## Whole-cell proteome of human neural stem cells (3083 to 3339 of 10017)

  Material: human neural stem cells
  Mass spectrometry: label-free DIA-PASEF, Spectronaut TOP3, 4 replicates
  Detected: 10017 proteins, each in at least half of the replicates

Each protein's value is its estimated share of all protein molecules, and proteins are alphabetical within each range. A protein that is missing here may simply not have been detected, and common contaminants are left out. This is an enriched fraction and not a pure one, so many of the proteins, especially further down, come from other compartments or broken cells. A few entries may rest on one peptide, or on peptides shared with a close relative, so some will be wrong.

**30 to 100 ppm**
Gene	Protein name
AAR2	Protein AAR2 homolog
AARSD1	Alanyl-tRNA editing protein Aarsd1
ACIN1	Apoptotic chromatin condensation inducer in the nucleus
ADGRL3	Adhesion G protein-coupled receptor L3
ADPGK	ADP-dependent glucokinase
AKAP8	A-kinase anchor protein 8
ALG2	Alpha-1,3/1,6-mannosyltransferase ALG2
ALG9	Alpha-1,2-mannosyltransferase ALG9
ANAPC2	Anaphase-promoting complex subunit 2
AQR	RNA helicase aquarius
ARFGAP1	ADP-ribosylation factor GTPase-activating protein 1
ARFGEF1	Brefeldin A-inhibited guanine nucleotide-exchange protein 1
ARHGAP17	Rho GTPase-activating protein 17
ARID2	AT-rich interactive domain-containing protein 2
ARID3B	AT-rich interactive domain-containing protein 3B
ARIH1	E3 ubiquitin-protein ligase ARIH1
ASF1A	Histone chaperone ASF1A
ATP2B4	Plasma membrane calcium-transporting ATPase 4
ATP2C1	Calcium-transporting ATPase type 2C member 1
ATXN2	Ataxin-2
B3GALNT1	UDP-GalNAc:beta-1,3-N-acetylgalactosaminyltransferase 1
BAIAP2L1	BAR/IMD domain-containing adapter protein 2-like 1
BCR	Breakpoint cluster region protein
BMS1	Ribosome biogenesis protein BMS1 homolog
BPNT2	Golgi-resident adenosine 3',5'-bisphosphate 3'-phosphatase
BRK1	Protein BRICK1
C8orf33	UPF0488 protein C8orf33
CA14	Carbonic anhydrase 14
CARHSP1	Calcium-regulated heat-stable protein 1
CASP7	Caspase-7
CCDC50	Coiled-coil domain-containing protein 50
CCDC8	Coiled-coil domain-containing protein 8
CCDC90B	Coiled-coil domain-containing protein 90B, mitochondrial
CD2AP	CD2-associated protein
CDC16	Cell division cycle protein 16 homolog
CDC27	Cell division cycle protein 27 homolog
CDK13	Cyclin-dependent kinase 13
CERT1	Ceramide transfer protein
CFL2	Cofilin-2
CLCC1	Chloride channel CLIC-like protein 1
CNPY4	Protein canopy homolog 4
CNTLN	Centlein
COMMD9	COMM domain-containing protein 9
COX7B	Cytochrome c oxidase subunit 7B, mitochondrial
CPOX	Oxygen-dependent coproporphyrinogen-III oxidase, mitochondrial
CUEDC2	CUE domain-containing protein 2
CWF19L1	CWF19-like protein 1
D2HGDH	D-2-hydroxyglutarate dehydrogenase, mitochondrial
DBR1	Lariat debranching enzyme
DDX10	Probable ATP-dependent RNA helicase DDX10
DDX39A	ATP-dependent RNA helicase DDX39A
DDX3Y	ATP-dependent RNA helicase DDX3Y
DHX38	Pre-mRNA-splicing factor ATP-dependent RNA helicase PRP16
DHX40	Probable ATP-dependent RNA helicase DHX40
DIMT1	Dimethyladenosine transferase
DNAJB4	DnaJ homolog subfamily B member 4
EEFSEC	Selenocysteine-specific elongation factor
EIF1AX	Eukaryotic translation initiation factor 1A, X-chromosomal
EIF2B2	Translation initiation factor eIF2B subunit beta
EMC4	ER membrane protein complex subunit 4
EMC6	ER membrane protein complex subunit 6
EPHB6	Ephrin type-B receptor 6
EPHX1	Epoxide hydrolase 1
ERBIN	Erbin
ESYT2	Extended synaptotagmin-2
EXOC1	Exocyst complex component 1
EXT2	Exostosin-2
FLYWCH2	FLYWCH family member 2
FMC1	Protein FMC1 homolog
FNBP1L	Formin-binding protein 1-like
FOXRED2	FAD-dependent oxidoreductase domain-containing protein 2
FREM2	FRAS1-related extracellular matrix protein 2
FTH1	Ferritin heavy chain
GALNT10	Polypeptide N-acetylgalactosaminyltransferase 10
GAPVD1	GTPase-activating protein and VPS9 domain-containing protein 1
GDPD1	Lysophospholipase D GDPD1
GGA1	ADP-ribosylation factor-binding protein GGA1
GLI3	Transcriptional activator GLI3
GNE	Bifunctional UDP-N-acetylglucosamine 2-epimerase/N-acetylmannosamine kinase
GOLGB1	Golgin subfamily B member 1
GOLPH3	Golgi phosphoprotein 3
GPC3	Glypican-3
GSPT2	Eukaryotic peptide chain release factor GTP-binding subunit ERF3B
GTF2B	Transcription initiation factor IIB
GYS1	Glycogen [starch] synthase, muscle
H2AX	Histone H2AX
H6PD	GDH/6PGL endoplasmic bifunctional protein
HAUS8	HAUS augmin-like complex subunit 8
HDDC2	5'-deoxynucleotidase HDDC2
HIF1AN	Hypoxia-inducible factor 1-alpha inhibitor
ICE2	Little elongation complex subunit 2
IFT27	Intraflagellar transport protein 27 homolog
INPPL1	Phosphatidylinositol 3,4,5-trisphosphate 5-phosphatase 2
INTS9	Integrator complex subunit 9
L2HGDH	L-2-hydroxyglutarate dehydrogenase, mitochondrial
LACTB2	Endoribonuclease LACTB2
LARP4B	La-related protein 4B
LIMK1	LIM domain kinase 1
LTV1	Protein LTV1 homolog
MAGOH	Protein mago nashi homolog
MAP4K4	Mitogen-activated protein kinase kinase kinase kinase 4
MCCC1	Methylcrotonoyl-CoA carboxylase subunit alpha, mitochondrial
MED24	Mediator of RNA polymerase II transcription subunit 24
MEX3A	RNA-binding protein MEX3A
MKLN1	Muskelin
MON2	Protein MON2 homolog
MPG	DNA-3-methyladenine glycosylase
MRPL3	Large ribosomal subunit protein uL3m
MRPL35	Large ribosomal subunit protein bL35m
MRPL53	Large ribosomal subunit protein mL53
MRPS11	Small ribosomal subunit protein uS11m
MSTO1	Protein misato homolog 1
MTFP1	Mitochondrial fission process protein 1
MTPAP	Poly(A) RNA polymerase, mitochondrial
MVK	Mevalonate kinase
NAB2	NGFI-A-binding protein 2
NAGK	N-acetyl-D-glucosamine kinase
NBAS	NBAS subunit of NRZ tethering complex
NDUFA5	NADH dehydrogenase [ubiquinone] 1 alpha subcomplex subunit 5
NDUFA7	NADH dehydrogenase [ubiquinone] 1 alpha subcomplex subunit 7
NDUFB4	NADH dehydrogenase [ubiquinone] 1 beta subcomplex subunit 4
NDUFB7	NADH dehydrogenase [ubiquinone] 1 beta subcomplex subunit 7
NDUFB9	NADH dehydrogenase [ubiquinone] 1 beta subcomplex subunit 9
NEMP1	Nuclear envelope integral membrane protein 1
NFU1	NFU1 iron-sulfur cluster scaffold homolog, mitochondrial
NGDN	Neuroguidin
NID1	Nidogen-1
NIPSNAP3A	Protein NipSnap homolog 3A
NLE1	Notchless protein homolog 1
NOL11	Nucleolar protein 11
NOL7	U3 small nucleolar RNA-associated protein NOL7
NOP53	Ribosome biogenesis protein NOP53
NOVA2	RNA-binding protein Nova-2
NRF1	Nuclear respiratory factor 1
NSD2	Histone-lysine N-methyltransferase NSD2
NUDCD2	NudC domain-containing protein 2
NUFIP2	FMR1-interacting protein NUFIP2
NUMB	Protein numb homolog
ODR4	Protein odr-4 homolog
OGFR	Opioid growth factor receptor
OSBPL1A	Oxysterol-binding protein-related protein 1
PALM2AKAP2	PALM2-AKAP2 fusion protein
PAM16	Mitochondrial import inner membrane translocase subunit TIM16
PATL1	Protein PAT1 homolog 1
PBX1	Pre-B-cell leukemia transcription factor 1
PCGF2	Polycomb group RING finger protein 2
PCYT2	Ethanolamine-phosphate cytidylyltransferase
PDCL3	Phosducin-like protein 3
PHF23	PHD finger protein 23
PHKA2	Phosphorylase b kinase regulatory subunit alpha, liver isoform
PHLDB1	Pleckstrin homology-like domain family B member 1
PIK3C3	Phosphatidylinositol 3-kinase catalytic subunit type 3
PM20D2	Xaa-Arg dipeptidase
PMS1	PMS1 protein homolog 1
PMVK	Phosphomevalonate kinase
POLR1B	DNA-directed RNA polymerase I subunit RPA2
POLR1F	DNA-directed RNA polymerase I subunit RPA43
POLR2L	DNA-directed RNA polymerases I, II, and III subunit RPABC5
POLR3C	DNA-directed RNA polymerase III subunit RPC3
POMK	Protein O-mannose kinase
POMT1	Protein O-mannosyl-transferase 1
POU2F1	POU domain, class 2, transcription factor 1
PPM1B	Protein phosphatase 1B
PPP2R5C	Serine/threonine-protein phosphatase 2A 56 kDa regulatory subunit gamma isoform
PRKAA1	5'-AMP-activated protein kinase catalytic subunit alpha-1
PRMT8	Protein arginine N-methyltransferase 8
PRPF39	Pre-mRNA-processing factor 39
PRPF40B	Pre-mRNA-processing factor 40 homolog B
PSME4	Proteasome activator complex subunit 4
PTDSS1	Phosphatidylserine synthase 1
PTPN2	Tyrosine-protein phosphatase non-receptor type 2
PXDN	Peroxidasin homolog
PYCR3	Pyrroline-5-carboxylate reductase 3
QTRT2	Queuine tRNA-ribosyltransferase accessory subunit 2
RBM15B	Putative RNA-binding protein 15B
RBPJ	Recombining binding protein suppressor of hairless
RDH14	Retinol dehydrogenase 14
RERE	Arginine-glutamic acid dipeptide repeats protein
RFX3	Transcription factor RFX3
RIOK1	Serine/threonine-protein kinase RIO1
RIOX1	Ribosomal oxygenase 1
RMND1	Required for meiotic nuclear division protein 1 homolog
RPRD2	Regulation of nuclear pre-mRNA domain-containing protein 2
RSRC2	Arginine/serine-rich coiled-coil protein 2
RUSC1	AP-4 complex accessory subunit RUSC1
SAMD1	Sterile alpha motif domain-containing protein 1
SARM1	NAD(+) hydrolase SARM1
SCAMP3	Secretory carrier-associated membrane protein 3
SCML2	Sex comb on midleg-like protein 2
SCYL1	N-terminal kinase-like protein
SEC23B	Protein transport protein Sec23B
SEC24A	Protein transport protein Sec24A
SEL1L	Protein sel-1 homolog 1
SELENON	Selenoprotein N
SENP3	Sentrin-specific protease 3
SEPTIN10	Septin-10
SERPINB6	Serpin B6
SFT2D3	Vesicle transport protein SFT2C
SHISA2	Protein shisa-2 homolog
SIMC1	SUMO-interacting motif-containing protein 1
SIPA1	Signal-induced proliferation-associated protein 1
SLC11A2	Natural resistance-associated macrophage protein 2
SLC12A2	Solute carrier family 12 member 2
SLC12A7	Solute carrier family 12 member 7
SLC5A6	Sodium-dependent multivitamin transporter
SLC6A8	Sodium- and chloride-dependent creatine transporter 1
SLX9	Ribosome biogenesis protein SLX9 homolog
SMC6	Structural maintenance of chromosomes protein 6
SSBP2	Single-stranded DNA-binding protein 2
STK24	Serine/threonine-protein kinase 24
STX12	Syntaxin-12
STX18	Syntaxin-18
SUPT3H	Transcription initiation protein SPT3 homolog
SWAP70	Switch-associated protein 70
SYNGR1	Synaptogyrin-1
TAMM41	Phosphatidate cytidylyltransferase, mitochondrial
TBC1D13	TBC1 domain family member 13
TBC1D2B	TBC1 domain family member 2B
TBPL1	TATA box-binding protein-like 1
TELO2	Telomere length regulation protein TEL2 homolog
THAP4	Peroxynitrite isomerase THAP4
TIMM13	Mitochondrial import inner membrane translocase subunit Tim13
TM7SF2	Delta(14)-sterol reductase TM7SF2
TMBIM6	Bax inhibitor 1
TMED1	Transmembrane emp24 domain-containing protein 1
TMEM128	Transmembrane protein 128
TMEM98	Transmembrane protein 98
TMX2	Thioredoxin-related transmembrane protein 2
TOLLIP	Toll-interacting protein
TRIP4	Activating signal cointegrator 1
TRMT1	tRNA (guanine(26)-N(2))-dimethyltransferase
TRMT5	tRNA (guanine(37)-N(1))-methyltransferase
TRUB1	Pseudouridylate synthase TRUB1
TSPAN3	Tetraspanin-3
TTC38	Tetratricopeptide repeat protein 38
TUBGCP3	Gamma-tubulin complex component 3
TYW5	tRNA wybutosine-synthesizing protein 5
UBE2A	Ubiquitin-conjugating enzyme E2 A
UBE2H	Ubiquitin-conjugating enzyme E2 H
UBE2L6	Ubiquitin/ISG15-conjugating enzyme E2 L6
UBE4A	Ubiquitin conjugation factor E4 A
UCK2	Uridine-cytidine kinase 2
UHRF1	E3 ubiquitin-protein ligase UHRF1
UQCC1	Ubiquinol-cytochrome c reductase complex assembly factor 1
UTP18	U3 small nucleolar RNA-associated protein 18 homolog
VPS4B	Vacuolar protein sorting-associated protein 4B
WAC	WW domain-containing adapter protein with coiled-coil
WASF1	Actin-binding protein WASF1
WDR26	WD repeat-containing protein 26
XAB2	Pre-mRNA-splicing factor SYF1
YES1	Tyrosine-protein kinase Yes
YY1	Transcriptional repressor protein YY1
ZC3H7B	Zinc finger CCCH domain-containing protein 7B
ZFP91	E3 ubiquitin-protein ligase ZFP91
ZFPL1	Zinc finger protein-like 1
ZNF516	Zinc finger protein 516
ZNF618	Zinc finger protein 618